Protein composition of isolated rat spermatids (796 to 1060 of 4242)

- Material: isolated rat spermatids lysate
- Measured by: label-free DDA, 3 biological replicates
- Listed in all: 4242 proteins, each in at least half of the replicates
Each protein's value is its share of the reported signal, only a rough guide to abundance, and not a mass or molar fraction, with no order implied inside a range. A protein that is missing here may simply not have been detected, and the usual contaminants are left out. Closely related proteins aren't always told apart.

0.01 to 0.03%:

| gene | accession |
| --- | --- |
| Acot9 | Q5U2X8 |
| Acsbg1 | Q924N5 |
| Actrt3 | D4ABA6 |
| Adh5 | P12711 |
| Adrm1 | Q9JMB5 |
| Agfg1 | Q4KLH5 |
| Aldh18a1 | D3ZIE9 |
| Aldh6a1 | G3V7J0 |
| Aldoart2 | Q6AY07 |
| Allc | Q6AYP0 |
| Anxa5 | P14668 |
| Ap2a2 | P18484 |
| Arf5 | P84083 |
| Arhgef6 | Q5XXR3 |
| Arih1 | D3ZXL1 |
| Arih2 | D3ZJB8 |
| Arl1 | P61212 |
| Armc4 | D3ZXG2 |
| Armc8 | B4F7A2 |
| Arpc2 | A0A0G2K9A2 |
| Arpc3 | B2GV73 |
| Art3 | A0A0G2K8S9 |
| Asl | P20673 |
| Aspscr1 | A0A0G2JWF4 |
| Atr | D3Z822 |
| Atxn3 | O35815 |
| Bag5 | Q5QJC9 |
| Baz1a | F1M4U9 |
| Bcap31 | Q6AY58 |
| Bcat2 | O35854 |
| Bdh1 | A0A0G2JSH2 |
| Blmh | A1A5L1 |
| Bspry | B2GVA0 |
| Cage1 | Q66HB6 |
| Cars | G3V9K0 |
| Cct8l1 | Q3B7U6 |
| Cenpv | D4A9A3 |
| Cfl2 | M0RC65 |
| Cgn | D4A4X4 |
| Chchd3 | D3ZUX5 |
| Chdh | Q6UPE0 |
| Chmp4b | M0RCH6 |
| Clmn | D4A626 |
| Cluh | A0A0U1RRV5 |
| Cog1 | B5DFI1 |
| Cog5 | A0A0G2K9P5 |
| Cog7 | Q3T1G7 |
| Col16a1 | F1LND0 |
| Cst8 | A0A0H2UHD7 |
| CU059_RAT | CU059_RAT |
| Cul9 | A0A0G2K652 |
| Cyb5r1 | G3V9S0 |
| Dad1 | P61805 |
| Dbnl | Q9JHL4 |
| Dctn4 | Q498N3 |
| Ddx5 | B6DTP5 |
| Dek | Q6AXS3 |
| Dkkl1 | D4A444 |
| Dnaaf2 | Q5FVL7 |
| Dnah6 | F1LXT8 |
| Dnajb11 | Q6TUG0 |
| Dnal1 | A0A096MJZ0 |
| Dnm2 | A0A0A0MY48 |
| Dnm3 | Q08877 |
| Dot1l | D3ZCP0 |
| Dpysl3 | Q62952 |
| Dynlt1 | B2RYR9 |
| Eci1 | P23965 |
| Eefsec | B5DEJ5 |
| Efcab6 | F1LZH7 |
| Eif2a | D3ZUV3 |
| Eif2b2 | F7EVX2 |
| Eif2b5 | Q64350 |
| Eif3i | B0BNA7 |
| Eif4a3 | Q3B8Q2 |
| Eif4g3 | A0A0G2JY73 |
| Eif4h | Q5XI72 |
| Eif5b | A0A0H2UHV4 |
| Elavl1 | B5DF91 |
| Espn | Q63618 |
| Etfa | P13803 |
| Etfdh | Q6UPE1 |
| Fam71a | D3ZUI0 |
| Fbxw9 | F1MAM1 |
| Fis1 | P84817 |
| Fkbp1a | Q62658 |
| Gapdh | P04797 |
| Gapvd1 | D4A022 |
| Gart | G3V918 |
| Gemin4 | F1LWL5 |
| Gfm1 | Q07803 |
| Glo1 | Q6P7Q4 |
| Gnl1 | A0A0G2K6Q5 |
| Golga2 | A0A0G2K977 |
| Golga4 | A0A0G2JUE4 |
| Golga5 | G3V6Z7 |
| Hbs1l | A0A0G2K2P6 |
| Hdlbp | Q3KRF2 |
| Hemgn | Q6AZ54 |
| Hk1 | P05708 |
| Hmgb1 | B4F758 |
| Hnrnpf | Q794E4 |
| Hsd17b8 | Q6MGB5 |
| Hsf5 | A0A0G2JX71 |
| Huwe1 | A0A0G2JVW5 |
| Iah1 | B5DER3 |
| Ift140 | F1LY69 |
| Ift56 | Q5U2N8 |
| Ift57 | D4A1V1 |
| Ikbkap | F1LP76 |
| Ilf3 | F1LRU1 |
| Impdh2 | E9PU28 |
| Itpa | D3ZW55 |
| Izumo4 | D4ABT2 |
| Katnal1 | Q5XIK7 |
| Katnb1 | B1WBN6 |
| Khsrp | A0A0G2K2B3 |
| Kif9 | D4A8G1 |
| Lancl2 | Q68FQ9 |
| Larp1 | F1M062 |
| Limd2 | Q4KM31 |
| Lipe | G3V8R5 |
| LOC100360238 | F1LXB5 |
| LOC100909441 | A0A0H2UHM7 |
| LOC100911585 | G3V9K7 |
| LOC100911881 | A0A0G2JSR1 |
| LOC102553386 | A0A0G2KB55 |
| LOC290876 | Q498E3 |
| Lpcat3 | Q5FVN0 |
| Lrrc49 | A0A0G2K8U5 |
| Mael | D3ZG86 |
| Man2c1 | Q5M9I2 |
| Map1lc3b2 | A0A0G2K9Q7 |
| Map4 | A0A0G2JW88 |
| Mapk3 | P21708 |
| Mapre3 | Q5XIT1 |
| Mcm7 | Q1PS21 |
| Mgat4d | Q4V8F8 |
| Mgll | Q8R431 |
| Mia3 | A0A0G2JVM2 |
| Mif | A0A0F7RQL3 |
| Mpp6 | A0A0G2K4N7 |
| Mta2 | B2GV01 |
| Mtmr9 | Q5XIN4 |
| Mtx2 | Q5U1Z9 |
| Mvp | Q62667 |
| Naa25 | A0A0G2K9Q3 |
| Napg | A0A0G2K350 |
| Nck1 | B2RZ33 |
| Ncl | P13383 |
| Ncln | A0A0H2UHD9 |
| Ndufa6 | D4A3V2 |
| Ndufb10 | D4A0T0 |
| Ndufb4 | F1LPG5 |
| Ndufv2 | P19234 |
| Nek1 | D3ZB99 |
| Nit1 | F7ESM5 |
| Nomo1 | D3ZSA9 |
| Nsf | A0A0G2K6U1 |
| Nucb1 | Q63083 |
| Nup188 | F1LRC6 |
| Ociad1 | Q5XIG4 |
| Otub1 | B2RYG6 |
| Oxct1 | B2GV06 |
| Pafah2 | A0A0G2JT51 |
| Papolb | Q6AYH1 |
| Pcbp3 | Q6AY48 |
| Pdcd10 | Q6NX65 |
| Pelo | Q5XIP1 |
| Pepd | Q5I0D7 |
| Pex14 | Q642G4 |
| Pfdn2 | B0BN18 |
| Pfkm | A0A0G2KBC7 |
| Pfn3 | M0RCP6 |
| Pgd | P85968 |
| Pitrm1 | A0A0G2K6D5 |
| Pla2g6 | P97570 |
| Ppip5k2 | A0A096MK18 |
| Ppp2r1a | Q5XI34 |
| Ppp6c | Q64620 |
| Prkaca | A1L1M0 |
| Prkar2a | A0A0G2K405 |
| Prpf40a | D3ZJ92 |
| Psmd6 | Q6PCT9 |
| Pxn | Q66H76 |
| Pycr2 | Q6AY23 |
| Q7M0F9 | Q7M0F9 |
| Rab10 | Q5RKJ9 |
| Rab15 | P35289 |
| Rabep2 | Q62835 |
| Radil | D4A1Z8 |
| Ranbp17 | A0A0G2KAF6 |
| Ranbp2 | M0R3M4 |
| Rasa1 | G3V9H0 |
| Rbbp6 | G3V953 |
| Rbm14 | M0R9Q1 |
| RGD1310127 | G3V8P5 |
| RGD1311575 | D4A5F4 |
| Rnf123 | F1LMI7 |
| Rpap3 | Q68FQ7 |
| Rpl11 | P62914 |
| Rpl12 | B2RYU2 |
| Rpl23 | P62832 |
| Rpl3 | P21531 |
| Rpl36 | A0A140TAI6 |
| Rpn2 | A0A0G2K757 |
| Rps11 | P62282 |
| Rps8 | B2RYR8 |
| Rtcb | Q6AYT3 |
| Sacm1l | Q9ES21 |
| Scyl2 | D4A1Y0 |
| Sec61b | B2RZD1 |
| Septin2 | Q91Y81 |
| Sgta | O70593 |
| Skp1 | A0A0G2K4X8 |
| Slc25a20 | P97521 |
| Smarca5 | F1LNL2 |
| Snx1 | Q99N27 |
| Sox30 | F1M453 |
| Spats2 | F1LX68 |
| Srsf1 | D4A9L2 |
| Stim1 | A0A0G2K5C8 |
| Stk39 | O88506 |
| Stmn2 | P21818 |
| Stoml2 | Q4FZT0 |
| Stt3a | A0A0G2JWH5 |
| Stub1 | A6HD62 |
| Sub1 | Q63396 |
| Supt5h | E9PTB2 |
| Syce1 | Q5XHZ2 |
| Sycp3 | Q63520 |
| Tbc1d15 | F7EZ89 |
| Tbcel | Q5PQJ7 |
| Tdrkh | G3V8T7 |
| Tekt4 | Q6AXV2 |
| Tes | Q2LAP6 |
| Them4 | Q566R0 |
| Timm50 | D3ZJX5 |
| Tln1 | G3V852 |
| Tmed2 | Q63524 |
| Tmed4 | A0A0G2K8M5 |
| Tmem247 | M0R929 |
| Tor1aip1 | Q5PQX1 |
| Tppp2 | D3ZCE7 |
| Tpr | F1MA98 |
| Trip13 | Q5XHZ9 |
| Tsn | Q71SY3 |
| Ttc37 | D3ZL50 |
| Tuba3a | Q68FR8 |
| Twf1 | Q5RJR2 |
| Ube2v2 | A0A0G2JU07 |
| Ube3a | A0A0G2JTH7 |
| Ublcp1 | Q5FWT7 |
| Ubqln1 | A0A140TAI1 |
| Uchl5 | A0A0G2K2A5 |
| Upf1 | A0A0U1RS25 |
| Usp9y | A0A0G2JZU8 |
| Vamp3 | P63025 |
| Vim | P31000 |
| Wbp11 | Q5PQQ2 |
| Wbp2 | G3V721 |
| Wdr1 | Q5RKI0 |
| Wdr26 | F1LTR1 |
| Xpo7 | A0A0G2JWA3 |
| Zmynd10 | Q6AXZ5 |